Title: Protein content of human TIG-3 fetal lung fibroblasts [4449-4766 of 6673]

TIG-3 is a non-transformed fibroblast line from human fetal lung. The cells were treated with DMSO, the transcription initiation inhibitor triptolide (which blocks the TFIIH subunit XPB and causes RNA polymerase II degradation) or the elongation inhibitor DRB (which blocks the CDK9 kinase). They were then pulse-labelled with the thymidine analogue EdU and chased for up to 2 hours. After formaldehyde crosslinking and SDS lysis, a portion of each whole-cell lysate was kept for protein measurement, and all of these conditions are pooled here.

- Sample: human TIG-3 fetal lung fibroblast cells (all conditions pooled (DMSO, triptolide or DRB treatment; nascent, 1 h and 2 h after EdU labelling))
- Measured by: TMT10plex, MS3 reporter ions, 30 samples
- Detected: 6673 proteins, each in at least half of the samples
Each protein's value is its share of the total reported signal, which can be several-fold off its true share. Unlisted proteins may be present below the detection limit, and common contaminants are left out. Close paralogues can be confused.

rank	symbol	description	amount (ppm)	found_in
4449	FARP2	FERM, ARHGEF and pleckstrin domain-containing protein 2	11	30/30
4450	PC	Pyruvate carboxylase, mitochondrial	11	30/30
4451	HLA-C	HLA class I histocompatibility antigen, C alpha chain	11	30/30
4452	SCLT1	Sodium channel and clathrin linker 1	11	30/30
4453	PDHX	Pyruvate dehydrogenase protein X component, mitochondrial	11	30/30
4454	CASKIN2	Caskin-2	11	30/30
4455	CYBC1	Cytochrome b-245 chaperone 1	11	30/30
4456	RELN	Reelin	11	30/30
4457	DHCR24	Delta(24)-sterol reductase	11	30/30
4458	PTCD1	Pentatricopeptide repeat-containing protein 1, mitochondrial	11	30/30
4459	TUBGCP5	Gamma-tubulin complex component 5	11	30/30
4460	CENPM	Centromere protein M	11	30/30
4461	CEP170B	Centrosomal protein of 170 kDa protein B	11	30/30
4462	USE1	Vesicle transport protein USE1	11	30/30
4463	RLIG1	RNA ligase 1	11	30/30
4464	KMT2B	Histone-lysine N-methyltransferase 2B	11	30/30
4465	GGA3	ADP-ribosylation factor-binding protein GGA3	11	30/30
4466	FBXW8	F-box/WD repeat-containing protein 8	11	30/30
4467	BNIP3	BCL2/adenovirus E1B 19 kDa protein-interacting protein 3	11	30/30
4468	DCTN6	Dynactin subunit 6	11	30/30
4469	IFT80	Intraflagellar transport protein 80 homolog	11	30/30
4470	PHF1	PHD finger protein 1	11	30/30
4471	GMPPB	Mannose-1-phosphate guanylyltransferase catalytic subunit beta	11	30/30
4472	MT-CO1	Cytochrome c oxidase subunit 1	11	30/30
4473	ITGB3	Integrin beta-3	11	30/30
4474	RAD23A	UV excision repair protein RAD23 homolog A	11	30/30
4475	NFAT5	Nuclear factor of activated T-cells 5	11	30/30
4476	RABEPK	Rab9 effector protein with kelch motifs	11	30/30
4477	ZFP91	E3 ubiquitin-protein ligase ZFP91	11	30/30
4478	UBE2K	Ubiquitin-conjugating enzyme E2 K	11	30/30
4479	PHF20L1	PHD finger protein 20-like protein 1	11	30/30
4480	POLR2D	DNA-directed RNA polymerase II subunit RPB4	11	28/30
4481	CCDC134	Coiled-coil domain-containing protein 134	11	30/30
4482	TIMP3	Metalloproteinase inhibitor 3	11	30/30
4483	IKBKE	Inhibitor of nuclear factor kappa-B kinase subunit epsilon	11	30/30
4484	TACO1	Translational activator of cytochrome c oxidase 1	11	30/30
4485	GLIPR2	Golgi-associated plant pathogenesis-related protein 1	11	30/30
4486	ZCCHC24	Zinc finger CCHC domain-containing protein 24	11	30/30
4487	SAMD1	Sterile alpha motif domain-containing protein 1	11	30/30
4488	ZHX1	Zinc fingers and homeoboxes protein 1	11	30/30
4489	CEP85	Centrosomal protein of 85 kDa	11	30/30
4490	PIR	Pirin	11	30/30
4491	SLC35B2	Adenosine 3'-phospho 5'-phosphosulfate transporter 1	11	30/30
4492	KCTD18	BTB/POZ domain-containing protein KCTD18	11	30/30
4493	NFX1	Transcriptional repressor NF-X1	11	30/30
4494	AGPAT3	1-acyl-sn-glycerol-3-phosphate acyltransferase gamma	11	30/30
4495	NAV3	Neuron navigator 3	11	30/30
4496	CCDC14	Coiled-coil domain-containing protein 14	11	30/30
4497	DTL	Denticleless protein homolog	11	30/30
4498	TOLLIP	Toll-interacting protein	11	30/30
4499	TSR3	18S rRNA aminocarboxypropyltransferase	11	30/30
4500	CRYAB	Alpha-crystallin B chain	11	30/30
4501	PYCR3	Pyrroline-5-carboxylate reductase 3	11	30/30
4502	TBC1D7	TBC1 domain family member 7	11	30/30
4503	NDUFA12	NADH dehydrogenase [ubiquinone] 1 alpha subcomplex subunit 12	11	30/30
4504	IFRD2	Interferon-related developmental regulator 2	11	30/30
4505	ME2	NAD-dependent malic enzyme, mitochondrial	11	30/30
4506	PLEKHO1	Pleckstrin homology domain-containing family O member 1	11	30/30
4507	FBXO7	F-box only protein 7	11	30/30
4508	SCN9A	Sodium channel protein type 9 subunit alpha	11	30/30
4509	EHBP1L1	EH domain-binding protein 1-like protein 1	11	30/30
4510	MAN1A1	Mannosyl-oligosaccharide 1,2-alpha-mannosidase IA	11	30/30
4511	BNC2	Zinc finger protein basonuclin-2	11	30/30
4512	MED21	Mediator of RNA polymerase II transcription subunit 21	11	30/30
4513	RABGGTA	Geranylgeranyl transferase type-2 subunit alpha	10	30/30
4514	TAP2	Antigen peptide transporter 2	10	30/30
4515	LHFPL1	LHFPL tetraspan subfamily member 1 protein	10	30/30
4516	GGA2	ADP-ribosylation factor-binding protein GGA2	10	30/30
4517	FNBP1	Formin-binding protein 1	10	30/30
4518	TGS1	Trimethylguanosine synthase	10	30/30
4519	ARK2N	Protein ARK2N	10	30/30
4520	RNF169	E3 ubiquitin-protein ligase RNF169	10	30/30
4521	GPATCH1	G patch domain-containing protein 1	10	30/30
4522	UROD	Uroporphyrinogen decarboxylase	10	30/30
4523	OARD1	ADP-ribose glycohydrolase OARD1	10	30/30
4524	PIK3CD	Phosphatidylinositol 4,5-bisphosphate 3-kinase catalytic subunit delta isoform	10	30/30
4525	SDE2	Splicing regulator SDE2	10	30/30
4526	FKBP14	Peptidyl-prolyl cis-trans isomerase FKBP14	10	20/30
4527	STX2	Syntaxin-2	10	21/30
4528	TMEM106B	Transmembrane protein 106B	10	30/30
4529	RALGAPB	Ral GTPase-activating protein subunit beta	10	30/30
4530	VASN	Vasorin	10	30/30
4531	HIBADH	3-hydroxyisobutyrate dehydrogenase, mitochondrial	10	30/30
4532	C2CD2	C2 domain-containing protein 2	10	30/30
4533	ITGA1	Integrin alpha-1	10	30/30
4534	TRIT1	tRNA dimethylallyltransferase	10	30/30
4535	ZNF845	Zinc finger protein 845	10	30/30
4536	APOL2	Apolipoprotein L2	10	30/30
4537	L1RE1	LINE-1 retrotransposable element ORF1 protein	10	30/30
4538	SEPTIN6	Septin-6	10	30/30
4539	NDUFA8	NADH dehydrogenase [ubiquinone] 1 alpha subcomplex subunit 8	10	28/30
4540	ID1	DNA-binding protein inhibitor ID-1	10	30/30
4541	CENPO	Centromere protein O	10	30/30
4542	BSDC1	BSD domain-containing protein 1	10	30/30
4543	WDR41	WD repeat-containing protein 41	10	30/30
4544	AGAP3	Arf-GAP with GTPase, ANK repeat and PH domain-containing protein 3	10	30/30
4545	KCNK2	Potassium channel subfamily K member 2	10	30/30
4546	TENT2	Poly(A) RNA polymerase GLD2	10	30/30
4547	HPS5	BLOC-2 complex member HPS5	10	30/30
4548	TM9SF1	Transmembrane 9 superfamily member 1	10	30/30
4549	ABRAXAS1	BRCA1-A complex subunit Abraxas 1	10	30/30
4550	LCLAT1	Lysocardiolipin acyltransferase 1	10	30/30
4551	BABAM1	BRISC and BRCA1-A complex member 1	10	30/30
4552	DGKZ	Diacylglycerol kinase zeta	10	30/30
4553	ATOX1	Copper transport protein ATOX1	10	20/30
4554	LCMT2	tRNA wybutosine-synthesizing protein 4	10	30/30
4555	GPRIN1	G protein-regulated inducer of neurite outgrowth 1	10	30/30
4556	KATNB1	Katanin p80 WD40 repeat-containing subunit B1	10	30/30
4557	TUBA4A	Tubulin alpha-4A chain	10	30/30
4558	PPP3CB	Serine/threonine-protein phosphatase 2B catalytic subunit beta isoform	10	30/30
4559	WDR35	WD repeat-containing protein 35	10	30/30
4560	ECSIT	Evolutionarily conserved signaling intermediate in Toll pathway, mitochondrial	10	30/30
4561	RBCK1	RanBP-type and C3HC4-type zinc finger-containing protein 1	10	30/30
4562	TACC3	Transforming acidic coiled-coil-containing protein 3	10	30/30
4563	PARP12	Protein mono-ADP-ribosyltransferase PARP12	10	30/30
4564	MED25	Mediator of RNA polymerase II transcription subunit 25	10	30/30
4565	HTRA1	Serine protease HTRA1	10	30/30
4566	GNA12	Guanine nucleotide-binding protein subunit alpha-12	10	30/30
4567	PHLDA2	Pleckstrin homology-like domain family A member 2	10	30/30
4568	UBE2H	Ubiquitin-conjugating enzyme E2 H	10	30/30
4569	LYPLA2	Acyl-protein thioesterase 2	10	30/30
4570	GORAB	RAB6-interacting golgin	10	30/30
4571	SLC9A1	Sodium/hydrogen exchanger 1	10	30/30
4572	F13A1	Coagulation factor XIII A chain	10	30/30
4573	PDCD2	Programmed cell death protein 2	10	30/30
4574	COL16A1	Collagen alpha-1(XVI) chain	10	30/30
4575	MTX1	Metaxin-1	10	30/30
4576	POT1	Protection of telomeres protein 1	10	30/30
4577	POLRMT	DNA-directed RNA polymerase, mitochondrial	10	29/30
4578	TRMT112	Multifunctional methyltransferase subunit TRM112-like protein	10	30/30
4579	KIAA0894	KIAA0894 protein	10	20/30
4580	CYP20A1	Cytochrome P450 20A1	10	30/30
4581	EPC2	Enhancer of polycomb homolog 2	10	30/30
4582	FOXK2	Forkhead box protein K2	9.9	30/30
4583	UPP1	Uridine phosphorylase 1	9.9	30/30
4584	NME3	Nucleoside diphosphate kinase 3	9.9	30/30
4585	VEZF1	Vascular endothelial zinc finger 1	9.9	30/30
4586	FAM89B	Leucine repeat adapter protein 25	9.9	30/30
4587	WDR83	WD repeat domain-containing protein 83	9.9	30/30
4588	DCBLD2	Discoidin, CUB and LCCL domain-containing protein 2	9.9	30/30
4589	MMP2	72 kDa type IV collagenase	9.9	30/30
4590	AGPAT5	1-acyl-sn-glycerol-3-phosphate acyltransferase epsilon	9.9	30/30
4591	ASPSCR1	Tether containing UBX domain for GLUT4	9.9	30/30
4592	NMT2	Glycylpeptide N-tetradecanoyltransferase 2	9.9	30/30
4593	ATAD5	ATPase family AAA domain-containing protein 5	9.9	30/30
4594	MRPL10	Large ribosomal subunit protein uL10m	9.9	28/30
4595	ANKZF1	tRNA endonuclease ANKZF1	9.9	30/30
4596	EXTL3	Exostosin-like 3	9.9	30/30
4597	PPA2	Inorganic pyrophosphatase 2, mitochondrial	9.9	30/30
4598	ZNF217	Zinc finger protein 217	9.9	30/30
4599	ENGASE	Cytosolic endo-beta-N-acetylglucosaminidase	9.9	30/30
4600	PTAR1	Protein prenyltransferase alpha subunit repeat-containing protein 1	9.9	30/30
4601	MITD1	MIT domain-containing protein 1	9.8	30/30
4602	KBTBD4	Kelch repeat and BTB domain-containing protein 4	9.8	30/30
4603	MRPS14	Small ribosomal subunit protein uS14m	9.8	29/30
4604	RRN3	RNA polymerase I-specific transcription initiation factor RRN3	9.8	30/30
4605	MSRB3	Methionine-R-sulfoxide reductase B3	9.8	30/30
4606	CCP110	Centriolar coiled-coil protein of 110 kDa	9.8	30/30
4607	PDZD8	PDZ domain-containing protein 8	9.8	30/30
4608	ZYG11B	Protein zyg-11 homolog B	9.8	30/30
4609	VPS13B	Intermembrane lipid transfer protein VPS13B	9.8	30/30
4610	FIG4	Polyphosphoinositide phosphatase	9.8	30/30
4611	TBC1D10A	TBC1 domain family member 10A	9.8	30/30
4612	MOSPD2	Motile sperm domain-containing protein 2	9.8	30/30
4613	BCL10	B-cell lymphoma/leukemia 10	9.8	30/30
4614	ERCC1	DNA excision repair protein ERCC-1	9.8	30/30
4615	ANKRD44	Serine/threonine-protein phosphatase 6 regulatory ankyrin repeat subunit B	9.8	30/30
4616	AGO3	Protein argonaute-3	9.8	30/30
4617	DDX11L8/DDX12P	Putative ATP-dependent DNA helicase DDX11-like protein 8	9.8	30/30
4618	AMMECR1	Nuclear protein AMMECR1	9.8	30/30
4619	WASHC2C	WASH complex subunit 2C	9.8	30/30
4620	OFD1	Centriole and centriolar satellite protein OFD1	9.8	29/30
4621	B4GALT7	Beta-1,4-galactosyltransferase 7	9.8	30/30
4622	ALG6	Dolichyl pyrophosphate Man9GlcNAc2 alpha-1,3-glucosyltransferase	9.7	30/30
4623	CSNK1D	Casein kinase I isoform delta	9.7	30/30
4624	DCAKD	Dephospho-CoA kinase domain-containing protein	9.7	30/30
4625	TMEM119	Transmembrane protein 119	9.7	20/30
4626	MCRIP1	Mapk-regulated corepressor-interacting protein 1	9.7	30/30
4627	SYF2	Pre-mRNA-splicing factor SYF2	9.7	30/30
4628	BAIAP2L1	BAR/IMD domain-containing adapter protein 2-like 1	9.7	26/30
4629	DOK1	Docking protein 1	9.7	30/30
4630	BCAS3	BCAS3 microtubule associated cell migration factor	9.7	30/30
4631	MAGI2	Membrane-associated guanylate kinase, WW and PDZ domain-containing protein 2	9.7	30/30
4632	SIRT5	NAD-dependent protein deacylase sirtuin-5, mitochondrial	9.7	30/30
4633	ANKRD36/ANKRD36C	Ankyrin repeat domain-containing protein 36A	9.7	20/30
4634	RLF	Zinc finger protein Rlf	9.7	30/30
4635	ATN1	Atrophin-1	9.7	30/30
4636	HAGH	Hydroxyacylglutathione hydrolase, mitochondrial	9.7	30/30
4637	USP33	Ubiquitin carboxyl-terminal hydrolase 33	9.6	30/30
4638	SNRPG/SNRPGP15	Small nuclear ribonucleoprotein G	9.6	20/30
4639	CUSTOS	Protein CUSTOS	9.6	30/30
4640	DDHD2	Triacylglycerol hydrolase DDHD2	9.6	30/30
4641	HUS1	Checkpoint protein HUS1	9.6	30/30
4642	PTX3	Pentraxin-related protein PTX3	9.6	30/30
4643	TARBP2	RISC-loading complex subunit TARBP2	9.6	30/30
4644	NT5DC1	5'-nucleotidase domain-containing protein 1	9.6	30/30
4645	ZFAND1	AN1-type zinc finger protein 1	9.6	30/30
4646	UNC13B	Protein unc-13 homolog B	9.6	30/30
4647	QTRT2	Queuine tRNA-ribosyltransferase accessory subunit 2	9.6	30/30
4648	ARSJ	Arylsulfatase J	9.6	30/30
4649	ZBTB7A	Zinc finger and BTB domain-containing protein 7A	9.6	30/30
4650	ERGIC3	Endoplasmic reticulum-Golgi intermediate compartment protein 3	9.6	30/30
4651	CGAS	Cyclic GMP-AMP synthase	9.6	30/30
4652	MLST8	Target of rapamycin complex subunit LST8	9.6	30/30
4653	LARS2	Leucine--tRNA ligase, mitochondrial	9.6	30/30
4654	LDAF1	Lipid droplet assembly factor 1	9.6	29/30
4655	JPT1	Jupiter microtubule associated homolog 1	9.6	30/30
4656	TFB2M	Dimethyladenosine transferase 2, mitochondrial	9.6	30/30
4657	MAIP1	m-AAA protease-interacting protein 1, mitochondrial	9.6	30/30
4658	TSSC4	U5 small nuclear ribonucleoprotein TSSC4	9.5	30/30
4659	ING1	Inhibitor of growth protein 1	9.5	30/30
4660	EPN3	Epsin-3	9.5	30/30
4661	UBN1	Ubinuclein-1	9.5	30/30
4662	ZBTB40	Zinc finger and BTB domain-containing protein 40	9.5	30/30
4663	PRMT9	Protein arginine N-methyltransferase 9	9.5	30/30
4664	HMGCS1	Hydroxymethylglutaryl-CoA synthase, cytoplasmic	9.5	30/30
4665	ATP8B1	Phospholipid-transporting ATPase IC	9.5	30/30
4666	SNAP29	Synaptosomal-associated protein 29	9.5	30/30
4667	VWA1	von Willebrand factor A domain-containing protein 1	9.5	30/30
4668	NEURL4	Neuralized-like protein 4	9.5	30/30
4669	REXO1	RNA exonuclease 1 homolog	9.5	30/30
4670	ATP9A	Probable phospholipid-transporting ATPase IIA	9.5	30/30
4671	OSBPL6	Oxysterol-binding protein-related protein 6	9.5	30/30
4672	TRERF1	Transcriptional-regulating factor 1	9.4	30/30
4673	GLTP	Glycolipid transfer protein	9.4	30/30
4674	SAP130	Histone deacetylase complex subunit SAP130	9.4	30/30
4675	ATP5F1D	ATP synthase F(1) complex subunit delta, mitochondrial	9.4	30/30
4676	HSPA13	Heat shock 70 kDa protein 13	9.4	30/30
4677	FMNL2	Formin-like protein 2	9.4	30/30
4678	MRPS18B	Small ribosomal subunit protein mS40	9.4	30/30
4679	FKRP	Ribitol 5-phosphate transferase FKRP	9.4	30/30
4680	GPSM2	G-protein-signaling modulator 2	9.4	30/30
4681	CKS2	Cyclin-dependent kinases regulatory subunit 2	9.4	30/30
4682	CTSA	Lysosomal protective protein	9.4	30/30
4683	MZT2B/MZT2A	Mitotic-spindle organizing protein 2B	9.4	30/30
4684	RAMACL/RAMAC	RNA guanine-N7 methyltransferase-activating subunit-like protein	9.4	30/30
4685	EIF5A2	Eukaryotic translation initiation factor 5A-2	9.4	30/30
4686	OPHN1	Oligophrenin-1	9.4	30/30
4687	LATS1	Serine/threonine-protein kinase LATS1	9.4	30/30
4688	CNST	Consortin	9.4	30/30
4689	ARVCF	Splicing regulator ARVCF	9.4	30/30
4690	LPGAT1	Acyl-CoA:lysophosphatidylglycerol acyltransferase 1	9.3	30/30
4691	CPEB4	Cytoplasmic polyadenylation element-binding protein 4	9.3	30/30
4692	TRPS1	Zinc finger transcription factor Trps1	9.3	30/30
4693	CEP78	Centrosomal protein of 78 kDa	9.3	30/30
4694	TFPT	TCF3 fusion partner	9.3	30/30
4695	KMT2D	Histone-lysine N-methyltransferase 2D	9.3	30/30
4696	FOSL2	Fos-related antigen 2	9.3	30/30
4697	CACUL1	CDK2-associated and cullin domain-containing protein 1	9.3	30/30
4698	STARD9	StAR-related lipid transfer protein 9	9.3	20/30
4699	NOL12	Nucleolar protein 12	9.3	30/30
4700	BCL2L1	Bcl-2-like protein 1	9.3	30/30
4701	CLCN7	H(+)/Cl(-) exchange transporter 7	9.3	30/30
4702	RAB24	Ras-related protein Rab-24	9.3	30/30
4703	ZNF668	Zinc finger protein 668	9.3	30/30
4704	ZNF451	E3 SUMO-protein ligase ZNF451	9.3	30/30
4705	NMRAL1	NmrA-like family domain-containing protein 1	9.3	30/30
4706	TCEA3	Transcription elongation factor A protein 3	9.2	30/30
4707	NRM	Nurim	9.2	30/30
4708	PAK1	Serine/threonine-protein kinase PAK 1	9.2	30/30
4709	UCHL3	Ubiquitin carboxyl-terminal hydrolase isozyme L3	9.2	30/30
4710	ZNF280D	Zinc finger protein 280D	9.2	30/30
4711	TERF1	Telomeric repeat-binding factor 1	9.2	30/30
4712	PLEKHM2	Pleckstrin homology domain-containing family M member 2	9.2	30/30
4713	PRKAR1B	cAMP-dependent protein kinase type I-beta regulatory subunit	9.2	30/30
4714	SP2	Transcription factor Sp2	9.2	30/30
4715	MND1	Meiotic nuclear division protein 1 homolog	9.2	30/30
4716	THAP12	52 kDa repressor of the inhibitor of the protein kinase	9.2	30/30
4717	NR2C2AP	Nuclear receptor 2C2-associated protein	9.1	30/30
4718	SIRT2	NAD-dependent protein deacetylase sirtuin-2	9.1	30/30
4719	ABI2	Abl interactor 2	9.1	30/30
4720	GZF1	GDNF-inducible zinc finger protein 1	9.1	30/30
4721	LPCAT2	Lysophosphatidylcholine acyltransferase 2	9.1	30/30
4722	PRKAR2B	cAMP-dependent protein kinase type II-beta regulatory subunit	9.1	30/30
4723	AARS2	Alanine--tRNA ligase, mitochondrial	9.1	30/30
4724	KANSL2	KAT8 regulatory NSL complex subunit 2	9.1	30/30
4725	KLHL22	Kelch-like protein 22	9.1	30/30
4726	TLE3	Transducin-like enhancer protein 3	9.1	30/30
4727	USP12/USP46	Ubiquitin carboxyl-terminal hydrolase 12	9.1	30/30
4728	DTD1	D-aminoacyl-tRNA deacylase 1	9	30/30
4729	RPIA	Ribose-5-phosphate isomerase	9	30/30
4730	E2F4	Transcription factor E2F4	9	30/30
4731	SPRYD3	SPRY domain-containing protein 3	9	30/30
4732	KDM3A	Lysine-specific demethylase 3A	9	30/30
4733	SS18	Protein SSXT	9	30/30
4734	BLMH	Bleomycin hydrolase	9	30/30
4735	SPR	Sepiapterin reductase	9	30/30
4736	SETMAR	Histone-lysine N-methyltransferase SETMAR	9	30/30
4737	BAG4	BAG family molecular chaperone regulator 4	9	30/30
4738	ARHGAP11A	Rho GTPase-activating protein 11A	9	30/30
4739	DMD	Dystrophin	8.9	30/30
4740	LYPLA1	Acyl-protein thioesterase 1	8.9	30/30
4741	NECTIN2	Nectin-2	8.9	30/30
4742	HDAC6	Protein deacetylase HDAC6	8.9	30/30
4743	ZNF146	Zinc finger protein OZF	8.9	30/30
4744	FANCB	Fanconi anemia group B protein	8.9	30/30
4745	ENG	Endoglin	8.9	30/30
4746	RABGAP1L	Rab GTPase-activating protein 1-like	8.9	30/30
4747	B4DPC0	cDNA FLJ52713, moderately similar to Mus musculus leucine rich repeat (in FLII) interacting protein 1 (Lrrfip1), mRNA	8.9	30/30
4748	FTSJ1	tRNA (cytidine(32)/guanosine(34)-2'-O)-methyltransferase	8.9	30/30
4749	MBIP	MAP3K12-binding inhibitory protein 1	8.9	30/30
4750	ZNF703	Zinc finger protein 703	8.9	30/30
4751	PRR14L	Protein PRR14L	8.9	30/30
4752	FIGNL1	Fidgetin-like protein 1	8.9	30/30
4753	TBCA	Tubulin-specific chaperone A	8.9	30/30
4754	CYB5A	Cytochrome b5	8.9	25/30
4755	GRIN2D	Glutamate receptor ionotropic, NMDA 2D	8.9	20/30
4756	KRIT1	Krev interaction trapped protein 1	8.9	30/30
4757	HSPB8	Heat shock protein beta-8	8.9	30/30
4758	NDUFB5	NADH dehydrogenase [ubiquinone] 1 beta subcomplex subunit 5, mitochondrial	8.8	20/30
4759	KDELR3	ER lumen protein-retaining receptor 3	8.8	29/30
4760	SNRNP27	U4/U6.U5 small nuclear ribonucleoprotein 27 kDa protein	8.8	30/30
4761	MGAT4B	Alpha-1,3-mannosyl-glycoprotein 4-beta-N-acetylglucosaminyltransferase B	8.8	30/30
4762	JUND	Transcription factor JunD	8.8	30/30
4763	SEC14L1	SEC14-like protein 1	8.8	30/30
4764	DLG3	Disks large homolog 3	8.8	30/30
4765	MCC	Colorectal mutant cancer protein	8.8	30/30
4766	EFEMP2	EGF-containing fibulin-like extracellular matrix protein 2	8.8	30/30